== Proteome of Chaetomium thermophilum mycelium pooled across three growth temperatures (rows 1–246 of 3700) ==

Chaetomium thermophilum is a thermophilic filamentous fungus that grows at up to 55 °C and is widely used as a source of heat-stable eukaryotic proteins for structural studies. Mycelia were grown for three days at 30, 50 and 55 °C, which are the fungus's minimum, optimum and maximum growth temperatures. Proteins were extracted from the ground mycelia, digested and labelled with isobaric tags. The labelled samples were then combined, so this list describes the mixture of all three temperatures rather than any single one.

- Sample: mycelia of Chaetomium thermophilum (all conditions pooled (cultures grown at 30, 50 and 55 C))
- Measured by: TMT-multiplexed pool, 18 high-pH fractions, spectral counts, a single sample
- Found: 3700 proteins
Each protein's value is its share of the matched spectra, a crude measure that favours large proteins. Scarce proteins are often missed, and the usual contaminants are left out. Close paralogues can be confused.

rank	gene_name	description	abundance (%)
1	CTHT_0002240	Glucoamylase	0.58
2	CTHT_0006080	Mitochondrial heat shock protein 60-like protein	0.5
3	CTHT_0012210	Elongation factor 1-alpha	0.49
4	CTHT_0007430	Heat shock protein 70-like protein	0.41
5	CTHT_0031000	Glucanase	0.38
6	CTHT_0006240	ATP synthase subunit beta	0.34
7	CTHT_0033740	Iron-sulfur cluster biogenesis chaperone, mitochondrial	0.32
8	CTHT_0033570	Elongation factor 2	0.3
9	CTHT_0004880	Glyceraldehyde-3-phosphate dehydrogenase	0.26
10	CTHT_0073120	ATP synthase subunit alpha	0.25
11	CTHT_0050770	Probable alpha/beta-glucosidase agdC	0.23
12	CTHT_0027020	NAD-specific glutamate dehydrogenase	0.21
13	CTHT_0068330	Heat shock protein hsp90-like protein	0.21
14	CTHT_0062070	Actin	0.21
15	CTHT_0048840	Aconitate hydratase, mitochondrial	0.2
16	CTHT_0067860	Elongation factor 1-gamma-like protein	0.2
17	CTHT_0006570	aldehyde dehydrogenase (NAD(+))	0.2
18	CTHT_0037750	Fatty acid synthase subunit beta	0.19
19	CTHT_0067300	Enolase	0.19
20	CTHT_0013420	Transaldolase	0.18
21	CTHT_0015950	ATP citrate synthase	0.18
22	CTHT_0073550	Meiotic expression up-regulated protein 6 PH domain-containing protein	0.18
23	CTHT_0073000	Pyruvate carboxylase	0.18
24	CTHT_0053750	UTP--glucose-1-phosphate uridylyltransferase	0.18
25	CTHT_0019930	Band 7 domain-containing protein	0.18
26	CTHT_0014000	Putative woronin body protein	0.18
27	CTHT_0055270	Putative heat shock protein	0.17
28	CTHT_0037370	Phosphoglycerate kinase	0.17
29	CTHT_0027570	Bys1 family protein	0.17
30	CTHT_0067310	Aminopeptidase	0.17
31	CTHT_0004620	alcohol dehydrogenase	0.17
32	CTHT_0072960	Clathrin heavy chain	0.17
33	CTHT_0008510	Plasma membrane ATPase	0.17
34	CTHT_0071550	MIF4G domain-containing protein	0.17
35	CTHT_0015140	Acetyl-CoA hydrolase	0.17
36	CTHT_0021690	Acetyl-CoA carboxylase-like protein	0.16
37	CTHT_0017880	Pyruvate kinase	0.16
38	CTHT_0044100	Putative SCP160 protein	0.16
39	CTHT_0049390	Hydrolase-like protein	0.16
40	CTHT_0065730	Elongation factor Tu	0.15
41	CTHT_0005000	coproporphyrinogen oxidase	0.15
42	CTHT_0009590	Dipeptidyl peptidase 3	0.15
43	CTHT_0005960	NADH-ubiquinone oxidoreductase 78 kDa subunit, mitochondrial	0.15
44	CTHT_0022130	lytic cellulose monooxygenase (C4-dehydrogenating)	0.15
45	CTHT_0044200	Endoplasmic reticulum chaperone BiP	0.15
46	CTHT_0027280	Putative cell division control protein	0.15
47	CTHT_0063120	Mitochondrial outer membrane protein porin	0.15
48	CTHT_0048590	Dihydrolipoamide dehydrogenase	0.15
49	CTHT_0057970	Succinate dehydrogenase [ubiquinone] flavoprotein subunit, mitochondrial	0.14
50	CTHT_0029670	Rab GDP dissociation inhibitor	0.14
51	CTHT_0030680	peptidylprolyl isomerase	0.14
52	CTHT_0003740	glutamine--fructose-6-phosphate transaminase (isomerizing)	0.14
53	SSB1	Ribosome-associated molecular chaperone SSB1	0.14
54	CTHT_0001270	2-oxoglutarate dehydrogenase, mitochondrial	0.14
55	CTHT_0013310	Isovaleryl-CoA dehydrogenase-like protein	0.14
56	CTHT_0067100	Alpha-mannosidase	0.14
57	ALA1	Alanine--tRNA ligase	0.14
58	CTHT_0050360	Fructose-bisphosphate aldolase	0.14
59	CTHT_0013170	2-methylcitrate dehydratase-like protein	0.14
60	CTHT_0054130	Peroxidase	0.14
61	CTHT_0023250	5-methyltetrahydropteroyltriglutamate--homocysteine S-methyltransferase	0.14
62	CTHT_0021400	Putative thiamin pyrophosphate binding protein	0.13
63	CTHT_0037740	Fatty acid synthase subunit alpha	0.13
64	CTHT_0015400	leucine--tRNA ligase	0.13
65	CTHT_0018840	40S ribosomal protein S27a-like protein	0.13
66	CTHT_0007240	Cytochrome b-c1 complex subunit 2, mitochondrial	0.13
67	CTHT_0011860	Valine--tRNA ligase, mitochondrial	0.13
68	CTHT_0055060	mitochondrial processing peptidase	0.13
69	CTHT_0029880	Uncharacterized protein	0.13
70	CTHT_0010810	Citrate synthase	0.13
71	CTHT_0022050	Cystathionine beta-synthase	0.13
72	CTHT_0032190	Malate dehydrogenase	0.13
73	CTHT_0058070	Putative heat shock protein	0.13
74	CTHT_0015330	ADP/ATP translocase	0.13
75	CTHT_0016370	Aspartic-type endopeptidase-like protein	0.13
76	CTHT_0057880	Putative bifunctional purine biosynthesis protein	0.13
77	CTHT_0070260	Malate dehydrogenase	0.13
78	CTHT_0054410	Putative 14-3-3 protein	0.13
79	CTHT_0041050	Tubulin beta chain	0.12
80	CTHT_0053590	Calnexin-like protein	0.12
81	CTHT_0039010	Peroxisomal hydratase-dehydrogenase-epimerase	0.12
82	CTHT_0042990	Polyadenylate-binding protein	0.12
83	CTHT_0020550	Aminopeptidase	0.12
84	CTHT_0046180	Isocitrate dehydrogenase	0.12
85	CTHT_0013430	Probable endonuclease LCL3	0.12
86	CTHT_0004310	SH3b domain-containing protein	0.12
87	katG	Catalase-peroxidase	0.12
88	CTHT_0047080	Ribosomal protein L19	0.12
89	CTHT_0067210	ATP-dependent RNA helicase eIF4A	0.12
90	CTHT_0051700	Indoleamine 2,3-dioxygenase-like protein	0.12
91	CTHT_0008860	Pentafunctional AROM polypeptide	0.12
92	CTHT_0051110	Putative oxysterol binding protein	0.12
93	CTHT_0048800	threonine--tRNA ligase	0.12
94	CTHT_0023380	Putative curved DNA-binding protein	0.11
95	CTHT_0050750	Glucanase	0.11
96	CTHT_0005390	Succinate--CoA ligase	0.11
97	CTHT_0031560	Adenosylhomocysteinase	0.11
98	CTHT_0016420	2,3-bisphosphoglycerate-independent phosphoglycerate mutase	0.11
99	CTHT_0000220	T-complex protein 1 subunit beta	0.11
100	CTHT_0060270	6-phosphogluconate dehydrogenase, decarboxylating	0.11
101	CTHT_0022480	Probable Xaa-Pro aminopeptidase P	0.11
102	CTHT_0070390	beta-glucosidase	0.11
103	CTHT_0061810	Vacuolar protein sorting-associated protein 1	0.11
104	CTHT_0039930	arginine--tRNA ligase	0.11
105	CTHT_0025770	4-aminobutyrate aminotransferase	0.11
106	CTHT_0054940	fumarate reductase (NADH)	0.11
107	CTHT_0045900	C-1-tetrahydrofolate synthase, cytoplasmic	0.11
108	CTHT_0037170	pyridoxal 5'-phosphate synthase (glutamine hydrolyzing)	0.11
109	TIF32	Eukaryotic translation initiation factor 3 subunit A	0.11
110	CTHT_0043130	Uncharacterized protein	0.11
111	CTHT_0056950	NAD(P)H-dependent D-xylose reductase-like protein	0.11
112	CTHT_0027860	V-type proton ATPase catalytic subunit A	0.11
113	CTHT_0053600	methylmalonate-semialdehyde dehydrogenase (CoA acylating)	0.1
114	CTHT_0011900	Uncharacterized protein	0.1
115	CTHT_0042620	Elongation factor 1-alpha	0.1
116	CTHT_0032600	Pyrimidine-specific carbamoyl phosphate synthase-aspartate carbamoyl transferase	0.1
117	CTHT_0052820	Uncharacterized protein	0.1
118	CTHT_0002430	T-complex protein 1 subunit gamma	0.1
119	CTHT_0066780	Transketolase	0.1
120	CTHT_0060010	L-glutamate gamma-semialdehyde dehydrogenase	0.1
121	CTHT_0007720	EDC4-like protein pdc1 beta-propeller domain-containing protein	0.1
122	CTHT_0030720	P-type Na(+) transporter	0.1
123	CTHT_0044220	T-complex protein 1 subunit epsilon	0.1
124	CTHT_0027950	RNB domain-containing protein	0.1
125	CTHT_0041230	Neutral ceramidase	0.1
126	CTHT_0043960	PH domain-containing protein	0.1
127	CTHT_0014810	Nicotinate-nucleotide pyrophosphorylase [carboxylating]	0.1
128	CTHT_0016310	Serine hydroxymethyltransferase	0.1
129	CTHT_0024670	AB hydrolase-1 domain-containing protein	0.1
130	CTHT_0054290	Inorganic pyrophosphatase	0.1
131	CTHT_0015250	Tubulin alpha chain	0.1
132	CTHT_0023340	glycine--tRNA ligase	0.1
133	CTHT_0012530	fumarate hydratase	0.1
134	CTHT_0073290	Tubulin alpha chain	0.099
135	CTHT_0030170	AMP-dependent synthetase/ligase domain-containing protein	0.099
136	CTHT_0002660	Protein transport protein SEC31	0.099
137	CTHT_0027780	Putative TATA binding protein interacting protein	0.099
138	CTHT_0008530	Citrate synthase	0.099
139	CTHT_0036690	Metalloendopeptidase-like protein	0.099
140	CTHT_0030240	3-isopropylmalate dehydratase	0.099
141	CTHT_0052500	inositol-3-phosphate synthase	0.099
142	CTHT_0002740	UDP-galactopyranose mutase-like protein	0.098
143	CTHT_0019120	T-complex protein 1 subunit zeta	0.098
144	CTHT_0027980	Cholesterol oxidase	0.098
145	CTHT_0029790	Putative ribosomal protein	0.098
146	CTHT_0007350	Isoleucine--tRNA ligase, cytoplasmic	0.096
147	CTHT_0042460	Fructose-1,6-bisphosphatase	0.096
148	CTHT_0045270	Fimbrin	0.095
149	CTHT_0009410	Carbamoyl phosphate synthase arginine-specific large chain, mitochondrial	0.095
150	CTHT_0061210	ubiquitinyl hydrolase 1	0.095
151	CTHT_0034440	RRM domain-containing protein	0.095
152	CTHT_0055370	Peptidyl-prolyl cis-trans isomerase	0.095
153	CTHT_0058610	UDP-N-acetylglucosamine diphosphorylase	0.095
154	CTHT_0056130	Putative lipid-binding protein	0.095
155	CTHT_0049000	Coatomer subunit alpha	0.094
156	CTHT_0029080	Mitochondrial respiratory chain complexes assembly protein rca1-like protein	0.094
157	CTHT_0038630	2-nitropropane dioxygenase-like protein	0.094
158	CTHT_0064960	alpha-glucosidase	0.094
159	CTHT_0044520	homogentisate 1,2-dioxygenase	0.094
160	CTHT_0054160	14-3-3 domain-containing protein	0.094
161	CTHT_0018870	T-complex protein 1 subunit eta	0.094
162	CTHT_0032480	Septin-like protein	0.094
163	CTHT_0066280	Presequence protease, mitochondrial	0.094
164	CTHT_0061540	60S ribosomal protein L4-like protein	0.093
165	CTHT_0015240	Putative calcium ion binding protein	0.093
166	CTHT_0048180	dihydrolipoyllysine-residue succinyltransferase	0.093
167	CTHT_0046150	peptidylprolyl isomerase	0.091
168	CTHT_0032020	Dihydrolipoyllysine-residue acetyltransferase component of pyruvate dehydrogenase complex, mitochondrial	0.091
169	CTHT_0031290	Phosphoribosylformylglycinamidine synthase	0.091
170	CTHT_0035120	Glucose-6-phosphate isomerase	0.091
171	CTHT_0033080	ATP-dependent RNA helicase	0.09
172	MLP1	Protein MLP1 homolog	0.09
173	CTHT_0020750	Carboxylic ester hydrolase	0.09
174	CTHT_0019520	nitric oxide dioxygenase	0.09
175	CTHT_0002400	Exportin-1 C-terminal domain-containing protein	0.09
176	CTHT_0021370	Xaa-Pro aminopeptidase	0.089
177	CTHT_0043510	DUF2433 domain-containing protein	0.089
178	CTHT_0026160	T-complex protein 1 subunit theta-like protein	0.089
179	CTHT_0026360	40S ribosomal protein S3	0.089
180	CTHT_0022390	Cellobiose dehydrogenase-like protein	0.088
181	CTHT_0037110	Short/branched chain specific acyl-CoA dehydrogenase, mitochondrial	0.088
182	CTHT_0000600	Aspartate aminotransferase	0.086
183	CTHT_0015970	ATP citrate synthase	0.086
184	CTHT_0009260	S-adenosylmethionine synthase	0.086
185	CTHT_0044390	Phosphoenolpyruvate carboxykinase (ATP)	0.086
186	PIM1	Lon protease homolog, mitochondrial	0.086
187	CTHT_0057650	Glucose-6-phosphate 1-dehydrogenase	0.085
188	CTHT_0072310	NmrA-like domain-containing protein	0.085
189	CTHT_0009610	Dihydrolipoamide acetyltransferase component of pyruvate dehydrogenase complex	0.085
190	CTHT_0020660	alpha-amylase	0.084
191	CTHT_0047160	Putative guanine nucleotide-binding protein	0.084
192	CTHT_0016030	Argininosuccinate synthase	0.084
193	CTHT_0043530	2-oxoisovalerate dehydrogenase subunit alpha	0.084
194	CTHT_0016350	CRAL-TRIO domain-containing protein	0.084
195	CTHT_0044020	Glutamate pyruvate transaminase	0.084
196	CLU1	Clustered mitochondria protein homolog	0.084
197	CTHT_0012740	ATP-dependent RNA helicase SUB2	0.084
198	CTHT_0034860	Coatomer subunit beta	0.083
199	CTHT_0019540	Trehalose synthase-like protein	0.083
200	CTHT_0062570	Spermidine synthase-like protein	0.083
201	CTHT_0070970	Coronin	0.083
202	CTHT_0013300	Dienelactone hydrolase domain-containing protein	0.083
203	CTHT_0024950	glutamate--tRNA ligase	0.083
204	CTHT_0015350	40S ribosomal protein s5-like protein	0.081
205	CTHT_0047710	Putative mitochondrial peroxiredoxin prx1 protein	0.081
206	CTHT_0012270	2-isopropylmalate synthase	0.081
207	CTHT_0057800	Uncharacterized protein	0.081
208	CTHT_0067360	Protein disulfide-isomerase	0.081
209	CTHT_0012280	Importin-95	0.081
210	CTHT_0062930	Branched-chain-amino-acid aminotransferase	0.081
211	CTHT_0073820	MICOS complex subunit MIC60	0.081
212	CTHT_0042750	General negative regulator of transcription subunit 1	0.081
213	CTHT_0034170	Probable electron transfer flavoprotein subunit alpha	0.081
214	CTHT_0069820	Pyruvate dehydrogenase E1 component subunit alpha, mitochondrial	0.08
215	CTHT_0026190	Hsp90 chaperone protein kinase-targeting subunit	0.08
216	CTHT_0024020	Adenylosuccinate lyase	0.08
217	MEF1	Elongation factor G, mitochondrial	0.08
218	CTHT_0050050	Beta-xylanase	0.08
219	CTHT_0020730	Glucoamylase	0.08
220	CTHT_0004420	Acetyl-coenzyme A synthetase	0.08
221	PRT1	Eukaryotic translation initiation factor 3 subunit B	0.08
222	CTHT_0036140	proline--tRNA ligase	0.08
223	CTHT_0070940	Ornithine aminotransferase	0.08
224	CTHT_0055440	Alpha-aminoadipate reductase	0.079
225	CTHT_0044380	Probable lysine--tRNA ligase, cytoplasmic	0.079
226	CTHT_0034140	Carnitine O-acetyltransferase, mitochondrial	0.079
227	CTHT_0054890	acetyl-CoA C-acetyltransferase	0.079
228	CTHT_0022920	Uncharacterized protein	0.079
229	CTHT_0017510	Succinyl-CoA:3-ketoacid-coenzyme A transferase	0.079
230	CTHT_0054460	T-complex protein 1 subunit delta	0.079
231	CTHT_0041710	Prohibitin-like protein	0.079
232	CTHT_0037100	Protein kinase C-like	0.079
233	CTHT_0061230	Putative GTP binding protein	0.079
234	CTHT_0014040	O-methyltransferase C-terminal domain-containing protein	0.079
235	CTHT_0010800	Isocitrate lyase	0.078
236	CTHT_0053310	Obg-like ATPase 1	0.078
237	CTHT_0043630	Putative chaperone binding protein	0.078
238	CTHT_0016320	26S proteasome regulatory subunit 6B homolog	0.078
239	CTHT_0034810	tRNA ligase	0.076
240	CTHT_0062880	Mitochondrial import receptor subunit-like protein	0.076
241	CTHT_0068400	dihydroxy-acid dehydratase	0.076
242	CTHT_0052900	Importin subunit alpha	0.075
243	CTHT_0013320	methylcrotonoyl-CoA carboxylase	0.075
244	CTHT_0049370	Alcohol dehydrogenase-like protein	0.075
245	CTHT_0055800	Isocitrate dehydrogenase	0.075
246	CTHT_0019990	Gamma-butyrobetaine hydroxylase-like protein	0.075

Secreted carbohydrate-active enzymes rank near the top: glucoamylase comes first, and a glucanase, an alpha/beta-glucosidase and a lytic cellulose monooxygenase are also high. This fits a saprophytic fungus that degrades plant polysaccharides, though some of this material may be secreted protein retained on the hyphae. Alongside them sit chaperones of several compartments (mitochondrial Hsp60, Hsp70, Hsp90 and the ER chaperone BiP), translation elongation factors, glycolytic enzymes, ATP synthase subunits and a Woronin body protein, an organelle specific to filamentous ascomycetes.